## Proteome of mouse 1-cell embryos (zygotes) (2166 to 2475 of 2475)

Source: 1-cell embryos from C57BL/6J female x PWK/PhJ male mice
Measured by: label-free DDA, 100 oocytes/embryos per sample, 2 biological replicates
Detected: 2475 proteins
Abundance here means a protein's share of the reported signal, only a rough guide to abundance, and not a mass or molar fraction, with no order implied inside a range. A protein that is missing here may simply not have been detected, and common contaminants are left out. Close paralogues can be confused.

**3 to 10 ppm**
gene	protein_name
Abi1	Abl interactor 1
Alg10b	Dol-P-Glc:Glc(2)Man(9)GlcNAc(2)-PP-Dol alpha-1,2-glucosyltransferase
Alkbh5	RNA demethylase ALKBH5
Ampd2	AMP deaminase 2
Arhgef18	Rho guanine nucleotide exchange factor 18
Arl6	ADP-ribosylation factor-like protein 6
Bora	Protein aurora borealis
Cdca3	Cell division cycle-associated protein 3
Cherp	Calcium homeostasis endoplasmic reticulum protein
Cluh	Clustered mitochondria protein homolog
Ddhd1	Phospholipase DDHD1
Epb41l3	Band 4.1-like protein 3
Exosc2	Exosome complex component RRP4
Gart	Trifunctional purine biosynthetic protein adenosine-3
Gatd1	Glutamine amidotransferase-like class 1 domain-containing protein 1
Gosr1	Golgi SNAP receptor complex member 1
Haus8	HAUS augmin-like complex subunit 8
Hgh1	Protein HGH1 homolog
Hid1	Protein HID1
Hspa12a	Heat shock 70 kDa protein 12A
Il1rap	Interleukin-1 receptor accessory protein
Ireb2	Iron-responsive element-binding protein 2
Kmt2c	Histone-lysine N-methyltransferase 2C
Med4	Mediator of RNA polymerase II transcription subunit 4
Mix23	Protein MIX23
Mmut	Methylmalonyl-CoA mutase, mitochondrial
Mocs2	Molybdopterin synthase catalytic subunit
Mtdh	Protein LYRIC
Mtnd4	NADH-ubiquinone oxidoreductase chain 4
Noct	Nocturnin
Pcyt1b/Pcyt1a	Choline-phosphate cytidylyltransferase B
Pde3a	cGMP-inhibited 3',5'-cyclic phosphodiesterase 3A
Pdlim2	PDZ and LIM domain protein 2
Pmpca	Mitochondrial-processing peptidase subunit alpha
Psmg1	Proteasome assembly chaperone 1
Rbm26	RNA-binding protein 26
Serpine2	Glia-derived nexin
Sf3a3	Splicing factor 3A subunit 3
Slc15a4	Solute carrier family 15 member 4
Slc26a6	Solute carrier family 26 member 6
Smim14	Small integral membrane protein 14
Smn1	Survival motor neuron protein
Ssr4	Translocon-associated protein subunit delta
Stx18	Syntaxin-18
Tor1aip1	Torsin-1A-interacting protein 1
Txlng	Gamma-taxilin
Xpnpep1	Xaa-Pro aminopeptidase 1

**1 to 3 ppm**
gene_name	protein
Abat	4-aminobutyrate aminotransferase, mitochondrial
Acot2	Acyl-coenzyme A thioesterase 2, mitochondrial
Acsl3	Fatty acid CoA ligase Acsl3
Acss2	Acetyl-coenzyme A synthetase, cytoplasmic
Adck1	AarF domain-containing protein kinase 1
Adgrg1	Adhesion G-protein coupled receptor G1
Agpat1	1-acyl-sn-glycerol-3-phosphate acyltransferase alpha
Aldh1l1	Cytosolic 10-formyltetrahydrofolate dehydrogenase
Ampd3	AMP deaminase 3
Arhgap31	Rho GTPase-activating protein 31
Arln	Sarcoplasmic/endoplasmic reticulum calcium ATPase regulator ARLN
Atg4a	Cysteine protease ATG4A
Atp6v0c	V-type proton ATPase 16 kDa proteolipid subunit c
Atrx	Transcriptional regulator ATRX
Aurkc	Aurora kinase C
B4galt2	Beta-1,4-galactosyltransferase 2
Bag1	BAG family molecular chaperone regulator 1
Bcl7c	B-cell CLL/lymphoma 7 protein family member C
Blvra	Biliverdin reductase A
Brca2	Breast cancer type 2 susceptibility protein homolog
Capns1	Calpain small subunit 1
Casp4	Caspase-4
Cbr4	3-oxoacyl-[acyl-carrier-protein] reductase
Ccdc134	Coiled-coil domain-containing protein 134
Ccdc171	Coiled-coil domain-containing protein 171
Ccdc18	Coiled-coil domain-containing protein 18
Ccdc97	Coiled-coil domain-containing protein 97
Ccnb1	G2/mitotic-specific cyclin-B1
Cdc37l1	Hsp90 co-chaperone Cdc37-like 1
Cdca8	Borealin
Cdr2	Cerebellar degeneration-related protein 2
Cep57l1	Centrosomal protein CEP57L1
Chmp3	Charged multivesicular body protein 3
Chmp7	Charged multivesicular body protein 7
Ckap2	Cytoskeleton-associated protein 2
Clasp2	CLIP-associating protein 2
Clip2	CAP-Gly domain-containing linker protein 2
Clptm1l	Lipid scramblase CLPTM1L
Clvs2	Clavesin-2
Cmtr2	Cap-specific mRNA (nucleoside-2'-O-)-methyltransferase 2
Coa7	Cytochrome c oxidase assembly factor 7
Cog4	Conserved oligomeric Golgi complex subunit 4
Cog6	Conserved oligomeric Golgi complex subunit 6
Commd3	COMM domain-containing protein 3
Cpsf7	Cleavage and polyadenylation specificity factor subunit 7
Crlf3	Cytokine receptor-like factor 3
Cyfip1	Cytoplasmic FMR1-interacting protein 1
Dcaf7	DDB1- and CUL4-associated factor 7
Dctn3	Dynactin subunit 3
Dcun1d5	DCN1-like protein 5
Ddhd2	Triacylglycerol hydrolase DDHD2
Dhx36	ATP-dependent DNA/RNA helicase DHX36
Dhx9	ATP-dependent RNA helicase A
Dmxl2	DmX-like protein 2
Dop1a	Protein DOP1A
Dtd2	D-aminoacyl-tRNA deacylase 2
Edem2	ER degradation-enhancing alpha-mannosidase-like protein 2
Efcab14	EF-hand calcium-binding domain-containing protein 14
Ehmt2	Histone-lysine N-methyltransferase EHMT2
Emc4	ER membrane protein complex subunit 4
Entpd2	Ectonucleoside triphosphate diphosphohydrolase 2
Epb41	Protein 4.1
Epn1	Epsin-1
Epn2	Epsin-2
Erlin1	Erlin-1
Evi5	Ecotropic viral integration site 5 protein
Ezr	Ezrin
F8a1	40-kDa huntingtin-associated protein
Faf2	FAS-associated factor 2
Fam199x	Protein FAM199X
Fcsk	L-fucose kinase
Fdxr	NADPH:adrenodoxin oxidoreductase, mitochondrial
Frmd8	FERM domain-containing protein 8
Gatad2b	Transcriptional repressor p66-beta
Gcfc2	Intron Large complex component GCFC2
Gmppa	Mannose-1-phosphate guanylyltransferase regulatory subunit alpha
Golga7	Golgin subfamily A member 7
Gpaa1	GPI-anchor transamidase component GPAA1
Gxylt1	Glucoside xylosyltransferase 1
Haus1	HAUS augmin-like complex subunit 1
Haus3	HAUS augmin-like complex subunit 3
Hells	Lymphocyte-specific helicase
Helq	Helicase POLQ-like
Herc2	E3 ubiquitin-protein ligase HERC2
Hnrnpm	Heterogeneous nuclear ribonucleoprotein M
Hook3	Protein Hook homolog 3
Hsf2bp	Heat shock factor 2-binding protein
Icoslg	ICOS ligand
Itfg1	T-cell immunomodulatory protein
Kctd3	BTB/POZ domain-containing protein KCTD3
Kif17/Kif3b/Kif3c/…	Kinesin-like protein KIF17
Kif1a	Kinesin-like protein KIF1A
Lars2	Probable leucine--tRNA ligase, mitochondrial
Lemd2	LEM domain-containing protein 2
Lgalsl2	Galectin-like protein 2
Limk1	LIM domain kinase 1
Lmnb1	Lamin-B1
Lnpep	Leucyl-cystinyl aminopeptidase
Lrrc8e	Volume-regulated anion channel subunit LRRC8E
Lzts1	Leucine zipper putative tumor suppressor 1
Maea	E3 ubiquitin-protein transferase MAEA
Map3k5	Mitogen-activated protein kinase kinase kinase 5
Map7	Ensconsin
Mars1	Methionine--tRNA ligase, cytoplasmic
Med15	Mediator of RNA polymerase II transcription subunit 15
Med27	Mediator of RNA polymerase II transcription subunit 27
Mgmt	Methylated-DNA--protein-cysteine methyltransferase
Mkrn2	E3 ubiquitin-protein ligase makorin-2
Mlst8	Target of rapamycin complex subunit LST8
Mrps9	Small ribosomal subunit protein uS9m
Mtif2	Translation initiation factor IF-2, mitochondrial
Mto1	5-taurinomethyluridine-[tRNA] synthase subunit MTO1, mitochondrial
Mtpap	Poly(A) RNA polymerase, mitochondrial
Naaa	N-acylethanolamine-hydrolyzing acid amidase
Ndfip2	NEDD4 family-interacting protein 2
Ndufa8	NADH dehydrogenase [ubiquinone] 1 alpha subcomplex subunit 8
Nemf	Ribosome quality control complex subunit NEMF
Nlrp4c	NACHT, LRR and PYD domains-containing protein 4C
Nr2c2ap	Nuclear receptor 2C2-associated protein
Nsdhl	Sterol-4-alpha-carboxylate 3-dehydrogenase, decarboxylating
Nubp1	Cytosolic Fe-S cluster assembly factor NUBP1
Nudt16	U8 snoRNA-decapping enzyme
Nudt8	Mitochondrial coenzyme A diphosphatase NUDT8
Nup50	Nuclear pore complex protein Nup50
Osbpl10	Oxysterol-binding protein-related protein 10
Osbpl9	Oxysterol-binding protein-related protein 9
Oxct2a/Oxct2b	Succinyl-CoA:3-ketoacid coenzyme A transferase 2A, mitochondrial
Paat	ATPase PAAT
Paip2	Polyadenylate-binding protein-interacting protein 2
Pdcd2	Programmed cell death protein 2
Pdk1	[Pyruvate dehydrogenase (acetyl-transferring)] kinase isozyme 1, mitochondrial
Pla2g15	Lysosomal phospholipase A and acyltransferase
Ppp2r2d	Serine/threonine-protein phosphatase 2A 55 kDa regulatory subunit B delta isoform
Prr5l	Proline-rich protein 5-like
Pstpip2	Proline-serine-threonine phosphatase-interacting protein 2
Rbbp5	Retinoblastoma-binding protein 5
Rbm12b2/Rbm12b1	RNA-binding protein 12B-B
Rbm14	RNA-binding protein 14
Reps1	RalBP1-associated Eps domain-containing protein 1
Rfc5	Replication factor C subunit 5
Ripk2	Receptor-interacting serine/threonine-protein kinase 2
Rnf123	E3 ubiquitin-protein ligase RNF123
Rnf17	RING finger protein 17
Rpl36	Large ribosomal subunit protein eL36
Rsc1a1	Regulatory solute carrier protein family 1 member 1
Scamp5	Secretory carrier-associated membrane protein 5
Selenoo	Protein adenylyltransferase SelO, mitochondrial
Sephs1	Selenide, water dikinase 1
Serinc1	Serine incorporator 1
Shc1	SHC-transforming protein 1
Shq1	Protein SHQ1 homolog
Slc18a2	Synaptic vesicular amine transporter
Slc6a9	Sodium- and chloride-dependent glycine transporter 1
Smap1	Stromal membrane-associated protein 1
Smarca2	SWI/SNF-related matrix-associated actin-dependent regulator of chromatin subfamily A member 2
Smndc1	Survival of motor neuron-related-splicing factor 30
Snrpb2	U2 small nuclear ribonucleoprotein B''
Snrpf	Small nuclear ribonucleoprotein F
Snx8	Sorting nexin-8
Spc25	Kinetochore protein Spc25
Sppl2a	Signal peptide peptidase-like 2A
Sptlc1	Serine palmitoyltransferase 1
Srd5a3	Polyprenal reductase
Srsf10	Serine/arginine-rich splicing factor 10
Stard7	StAR-related lipid transfer protein 7, mitochondrial
Stau1	Double-stranded RNA-binding protein Staufen homolog 1
Stk3/Stk4	Serine/threonine-protein kinase 3
Stk38	Serine/threonine-protein kinase 38
Strn3	Striatin-3
Taf5	Transcription initiation factor TFIID subunit 5
Talpid3	Protein TALPID3
Tdp1	Tyrosyl-DNA phosphodiesterase 1
Tdp2	Tyrosyl-DNA phosphodiesterase 2
Tdrd3	Tudor domain-containing protein 3
Tiparp	Protein mono-ADP-ribosyltransferase TIPARP
Tjp1	Tight junction protein 1
Tk2	Thymidine kinase 2, mitochondrial
Tln1	Talin-1
Tmem41b	Transmembrane protein 41B
Tmem43	Transmembrane protein 43
Tprn	Taperin
Tsc22d4	TSC22 domain family protein 4
Ttc39c	Tetratricopeptide repeat protein 39C
Ublcp1	Ubiquitin-like domain-containing CTD phosphatase 1
Usp8	Ubiquitin carboxyl-terminal hydrolase 8
Vamp4	Vesicle-associated membrane protein 4
Vars2	Valine--tRNA ligase, mitochondrial
Vps28	Vacuolar protein sorting-associated protein 28 homolog
Vti1a	Vesicle transport through interaction with t-SNAREs homolog 1A
Washc5	WASH complex subunit 5
Wasl	Actin nucleation-promoting factor WASL
Whamm	WASP homolog-associated protein with actin, membranes and microtubules
Xpo5	Exportin-5
Ypel5	Protein yippee-like 5
Ythdc1	YTH domain-containing protein 1
Zcchc8	Zinc finger CCHC domain-containing protein 8
Zdhhc20	Palmitoyltransferase ZDHHC20
Zfand2a	AN1-type zinc finger protein 2A
Zfand2b	AN1-type zinc finger protein 2B
Zmat2	Zinc finger matrin-type protein 2

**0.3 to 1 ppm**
gene_name	description
Ago2	Protein argonaute-2
Akt1	RAC-alpha serine/threonine-protein kinase
Ark2n	Protein ARK2N
Carnmt1	Carnosine N-methyltransferase
Cdca5	Sororin
Cetn3	Centrin-3
Cog8	Conserved oligomeric Golgi complex subunit 8
Comtd1	Catechol O-methyltransferase domain-containing protein 1
Crbn	Protein cereblon
Dctn5	Dynactin subunit 5
Entpd5	Ectonucleoside triphosphate diphosphohydrolase 5
Fcho2	F-BAR domain only protein 2
Fmn2	Formin-2
Hdac2	Histone deacetylase 2
Hps5	BLOC-2 complex member HPS5
Ifrd1	Interferon-related developmental regulator 1
Inpp1	Inositol polyphosphate 1-phosphatase
Lyst	Lysosomal-trafficking regulator
Macroh2a1	Core histone macro-H2A.1
Med30	Mediator of RNA polymerase II transcription subunit 30
Mpdu1	Mannose-P-dolichol utilization defect 1 protein
Mrpl10	Large ribosomal subunit protein uL10m
Mrps18b	Small ribosomal subunit protein mS40
Nf2	Merlin
Nos1	Nitric oxide synthase 1
Nup188	Nucleoporin NUP188
Ogfod3	2-oxoglutarate and iron-dependent oxygenase domain-containing protein 3
Paqr6	Membrane progestin receptor delta
Pcyox1l	Prenylcysteine oxidase 1-like
Pelp1	Proline-, glutamic acid- and leucine-rich protein 1
Pex12	Peroxisome assembly protein 12
Plekha3	Pleckstrin homology domain-containing family A member 3
Ppt1	Palmitoyl-protein thioesterase 1
Prim2	DNA primase large subunit
Ptp4a1	Protein tyrosine phosphatase type IVA 1
Ptp4a2	Protein tyrosine phosphatase type IVA 2
Rps6kb2	Ribosomal protein S6 kinase beta-2
Rtn4ip1	NAD(P)H oxidoreductase RTN4IP1, mitochondrial
Saal1	Protein SAAL1
Sestd1	SEC14 domain and spectrin repeat-containing protein 1
Smim8	Small integral membrane protein 8
Sqstm1	Sequestosome-1
Srsf3	Serine/arginine-rich splicing factor 3
Stk25	Serine/threonine-protein kinase 25
Sts	Steryl-sulfatase
Stxbp1	Syntaxin-binding protein 1
Styk1	Tyrosine-protein kinase STYK1
Tex19.2	Testis-expressed protein 19.2
Ttc4	Tetratricopeptide repeat protein 4
Txndc2	Thioredoxin domain-containing protein 2
Txnl4a	Thioredoxin-like protein 4A
Ubxn2b	UBX domain-containing protein 2B
Vwa8	von Willebrand factor A domain-containing protein 8
Ythdf1	YTH domain-containing family protein 1

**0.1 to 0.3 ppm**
gene	protein
Arfgef2	Brefeldin A-inhibited guanine nucleotide-exchange protein 2
Clcn5	H(+)/Cl(-) exchange transporter 5
Cpsf6	Cleavage and polyadenylation specificity factor subunit 6
Katna1	Katanin p60 ATPase-containing subunit A1
Mrpl44	Large ribosomal subunit protein mL44
Ndufaf6	NADH dehydrogenase (ubiquinone) complex I, assembly factor 6
Piwil1	Piwi-like protein 1
Ptprj	Receptor-type tyrosine-protein phosphatase eta
Tor1a	Torsin-1A